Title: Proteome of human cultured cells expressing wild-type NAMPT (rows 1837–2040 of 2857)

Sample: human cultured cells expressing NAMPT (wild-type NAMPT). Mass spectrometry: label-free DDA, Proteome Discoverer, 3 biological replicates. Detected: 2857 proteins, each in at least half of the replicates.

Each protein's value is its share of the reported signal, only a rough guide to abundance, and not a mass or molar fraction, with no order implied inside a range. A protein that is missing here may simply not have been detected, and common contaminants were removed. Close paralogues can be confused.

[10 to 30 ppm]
ACADVL (Very long-chain specific acyl-CoA dehydrogenase, mitochondrial); ACOT1 (Acyl-coenzyme A thioesterase 1); ACYP1 (Acylphosphatase-1); ADNP (Activity-dependent neuroprotector homeobox protein); AFDN (Afadin); AGTRAP (Type-1 angiotensin II receptor-associated protein); AK3 (GTP:AMP phosphotransferase AK3, mitochondrial); AKAP12 (A-kinase anchor protein 12); AP2A1 (AP-2 complex subunit alpha-1); AP2S1 (AP-2 complex subunit sigma); APEH (Acylamino-acid-releasing enzyme); ARF6 (ADP-ribosylation factor 6); ARFGAP1 (ADP-ribosylation factor GTPase-activating protein 1); ARFGAP2 (ADP-ribosylation factor GTPase-activating protein 2); ARFIP1 (Arfaptin-1); ARHGAP1 (Rho GTPase-activating protein 1); ARID1A (AT-rich interactive domain-containing protein 1A); ATG3 (Ubiquitin-like-conjugating enzyme ATG3); ATP6AP1 (V-type proton ATPase subunit S1); ATP6V0D1 (V-type proton ATPase subunit d 1); BPHL (Serine hydrolase BPHL); BPNT2 (Golgi-resident adenosine 3',5'-bisphosphate 3'-phosphatase).
BRD4 (Bromodomain-containing protein 4); BRI3BP (BRI3-binding protein); CADM1 (Cell adhesion molecule 1); CBX8 (Chromobox protein homolog 8); CCAR2 (Cell cycle and apoptosis regulator protein 2); CCDC86 (Coiled-coil domain-containing protein 86); CDK2 (Cyclin-dependent kinase 2); CDK5 (Cyclin-dependent kinase 5); CGGBP1 (CGG triplet repeat-binding protein 1); CHCHD4 (Mitochondrial intermembrane space import and assembly protein 40); CHMP2B (Charged multivesicular body protein 2b); CLASP2 (CLIP-associating protein 2); COA7 (Cytochrome c oxidase assembly factor 7); COX7A2 (Cytochrome c oxidase subunit 7A2, mitochondrial); COX7A2L (Cytochrome c oxidase subunit 7A2-like, mitochondrial); CPNE2 (Copine-2); CRK (Adapter molecule crk); CRYZ (Quinone oxidoreductase); CTBP1 (C-terminal-binding protein 1); CTSB (Cathepsin B); CTSC (Dipeptidyl peptidase 1); CWF19L1 (CWF19-like protein 1).
CZIB (CXXC motif containing zinc binding protein); DAP3 (Small ribosomal subunit protein mS29); DBT (Lipoamide acyltransferase component of branched-chain alpha-keto acid dehydrogenase complex, mitochondrial); DCTN4 (Dynactin subunit 4); DCUN1D5 (DCN1-like protein 5); DDI2 (Protein DDI1 homolog 2); DDRGK1 (DDRGK domain-containing protein 1); DDX10 (Probable ATP-dependent RNA helicase DDX10); DDX50 (ATP-dependent RNA helicase DDX50); DIMT1 (Dimethyladenosine transferase); EARS2 (Nondiscriminating glutamyl-tRNA synthetase EARS2, mitochondrial); EHD1 (EH domain-containing protein 1); EIF2B3 (Translation initiation factor eIF2B subunit gamma); EIF2B4 (Translation initiation factor eIF2B subunit delta); EMC10 (ER membrane protein complex subunit 10); EXOSC8 (Exosome complex component RRP43); FABP5 (Fatty acid-binding protein 5); FANCD2 (Fanconi anemia group D2 protein); FIP1L1 (Pre-mRNA 3'-end-processing factor FIP1); FOXK2 (Forkhead box protein K2); FUCA1 (Tissue alpha-L-fucosidase); GABARAPL2 (Gamma-aminobutyric acid receptor-associated protein-like 2).
GATAD2A (Transcriptional repressor p66-alpha); GHITM (Growth hormone-inducible transmembrane protein); GLYR1 (Cytokine-like nuclear factor N-PAC); GORASP2 (Golgi reassembly-stacking protein 2); GOSR2 (Golgi SNAP receptor complex member 2); GTF2F1 (General transcription factor IIF subunit 1); GTF3C2 (General transcription factor 3C polypeptide 2); HARS2 (Histidine--tRNA ligase, mitochondrial); HBS1L (HBS1-like protein); HIKESHI (Protein Hikeshi); HK2 (Hexokinase-2); HNRNPLL (Heterogeneous nuclear ribonucleoprotein L-like); IDI1 (Isopentenyl-diphosphate Delta-isomerase 1); IFT27 (Intraflagellar transport protein 27 homolog); ILK (Scaffold protein ILK); IMP4 (U3 small nucleolar ribonucleoprotein protein IMP4); KPNA3 (Importin subunit alpha-4); KPNA6 (Importin subunit alpha-7); KRI1 (Protein KRI1 homolog); LASP1 (LIM and SH3 domain protein 1); LEMD3 (Inner nuclear membrane protein Man1); LNPK (Endoplasmic reticulum junction formation protein lunapark).
LRRC40 (Leucine-rich repeat-containing protein 40); LSM7 (U6 snRNA-associated Sm-like protein LSm7); LYRM7 (Complex III assembly factor LYRM7); MAGED2 (Melanoma-associated antigen D2); MAIP1 (m-AAA protease-interacting protein 1, mitochondrial); MAP1LC3B (Microtubule-associated protein 1 light chain 3 beta); MAPK9 (Mitogen-activated protein kinase 9); MARCHF5 (E3 ubiquitin-protein ligase MARCHF5); MCAT (Malonyl-CoA-acyl carrier protein transacylase, mitochondrial); MMUT (Methylmalonyl-CoA mutase, mitochondrial); MOB1B (MOB kinase activator 1B); MOV10 (Helicase MOV-10); MRPL16 (Large ribosomal subunit protein uL16m); MRPL21 (Large ribosomal subunit protein bL21m); MRPL22 (Large ribosomal subunit protein uL22m); MRPL3 (Large ribosomal subunit protein uL3m); MRPL4 (Large ribosomal subunit protein uL4m); MRPL41 (Large ribosomal subunit protein mL41); MRPL53 (Large ribosomal subunit protein mL53); MRPS14 (Small ribosomal subunit protein uS14m); MRPS15 (Small ribosomal subunit protein uS15m); MRPS16 (Small ribosomal subunit protein bS16m).
MRPS5 (Small ribosomal subunit protein uS5m); MRPS7 (Small ribosomal subunit protein uS7m); MRRF (Ribosome-recycling factor, mitochondrial); NADK2 (NAD kinase 2, mitochondrial); NAXE (NAD(P)H-hydrate epimerase); NDUFA13 (NADH dehydrogenase [ubiquinone] 1 alpha subcomplex subunit 13); NDUFA8 (NADH dehydrogenase [ubiquinone] 1 alpha subcomplex subunit 8); NDUFAF3 (NADH dehydrogenase [ubiquinone] 1 alpha subcomplex assembly factor 3); NDUFB6 (NADH dehydrogenase [ubiquinone] 1 beta subcomplex subunit 6); NDUFS4 (NADH dehydrogenase [ubiquinone] iron-sulfur protein 4, mitochondrial); NEK9 (Serine/threonine-protein kinase Nek9); NMNAT1 (Nicotinamide/nicotinic acid mononucleotide adenylyltransferase 1); NOL7 (U3 small nucleolar RNA-associated protein NOL7); NSA2 (Ribosome biogenesis protein NSA2 homolog); NT5DC2 (5'-nucleotidase domain-containing protein 2); NUBP2 (Cytosolic Fe-S cluster assembly factor NUBP2); NUP188 (Nucleoporin NUP188); NUP37 (Nucleoporin Nup37); NUP88 (Nuclear pore complex protein Nup88); OCIAD1 (OCIA domain-containing protein 1); OXA1L (Mitochondrial inner membrane protein OXA1L); PAFAH1B2 (Platelet-activating factor acetylhydrolase IB subunit alpha2).
PALS2 (Protein PALS2); PAPSS1 (Bifunctional 3'-phosphoadenosine 5'-phosphosulfate synthase 1); PBK (Lymphokine-activated killer T-cell-originated protein kinase); PCBD1 (Pterin-4-alpha-carbinolamine dehydratase); PDCD5 (Programmed cell death protein 5); PDLIM5 (PDZ and LIM domain protein 5); PIGT (GPI-anchor transamidase component PIGT); PLOD3 (Multifunctional procollagen lysine hydroxylase and glycosyltransferase LH3); PMM2 (Phosphomannomutase 2); POGZ (Pogo transposable element with ZNF domain); PPCS (Phosphopantothenate--cysteine ligase); PPIC (Peptidyl-prolyl cis-trans isomerase C); PPP1R10 (Serine/threonine-protein phosphatase 1 regulatory subunit 10); PPP2R1B (Serine/threonine-protein phosphatase 2A 65 kDa regulatory subunit A beta isoform); PPP6C (Serine/threonine-protein phosphatase 6 catalytic subunit); PPT1 (Palmitoyl-protein thioesterase 1); PREB (Guanine nucleotide-exchange factor SEC12); PRIM1 (DNA primase small subunit); PRIM2 (DNA primase large subunit); PRP4K (Serine/threonine-protein kinase PRP4 homolog); PRPSAP1 (Phosphoribosyl pyrophosphate synthase-associated protein 1); PRRC2A (Protein PRRC2A).
PYCR3 (Pyrroline-5-carboxylate reductase 3); QNG1 (Queuosine 5'-phosphate N-glycosylase/hydrolase); QRICH1 (Transcriptional regulator QRICH1); RAB13 (Ras-related protein Rab-13); RAB3D (Ras-related protein Rab-3D); RAB3GAP2 (Rab3 GTPase-activating protein non-catalytic subunit); RCOR3 (REST corepressor 3); RFT1 (Man(5)GlcNAc(2)-PP-dolichol translocation protein RFT1); RHOT2 (Mitochondrial Rho GTPase 2); RNF2 (E3 ubiquitin-protein ligase RING2); RRAGA (Ras-related GTP-binding protein A); RRAGC (Ras-related GTP-binding protein C); RRP15 (RRP15-like protein); SCCPDH (Saccharopine dehydrogenase-like oxidoreductase); SCRN1 (Secernin-1); SFXN4 (Sideroflexin-4); SHTN1 (Shootin-1); SLC1A5 (Neutral amino acid transporter B(0)); SLTM (SAFB-like transcription modulator); SNX1 (Sorting nexin-1); SPART (Spartin); SRPK1 (SRSF protein kinase 1).
STX7 (Syntaxin-7); SUPT6H (Transcription elongation factor SPT6); SYNJ2BP (Synaptojanin-2-binding protein); THOC3 (THO complex subunit 3); THOC5 (THO complex subunit 5); THUMPD1 (THUMP domain-containing protein 1); TKFC (Triokinase/FMN cyclase); TM9SF2 (Transmembrane 9 superfamily member 2); TNPO3 (Transportin-3); TTC19 (Tetratricopeptide repeat protein 19, mitochondrial); TTC4 (Tetratricopeptide repeat protein 4); TXNRD2 (Thioredoxin reductase 2, mitochondrial); UBA3 (NEDD8-activating enzyme E1 catalytic subunit); UBE2S (Ubiquitin-conjugating enzyme E2 S); UBLCP1 (Ubiquitin-like domain-containing CTD phosphatase 1); UBQLN1 (Ubiquilin-1); UPF3B (Regulator of nonsense transcripts 3B); UROD (Uroporphyrinogen decarboxylase); USP9X (Ubiquitin carboxyl-terminal hydrolase 9X); UTP14A (U3 small nucleolar RNA-associated protein 14 homolog A); WBP11 (WW domain-binding protein 11); XPNPEP3 (Xaa-Pro aminopeptidase 3).
XRCC1 (DNA repair protein XRCC1); YTHDF3 (YTH domain-containing family protein 3); ZC3HAV1L (Zinc finger CCCH-type antiviral protein 1-like); ZC3HC1 (Zinc finger C3HC-type protein 1); ZW10 (Centromere/kinetochore protein zw10 homolog); ZYX (Zyxin).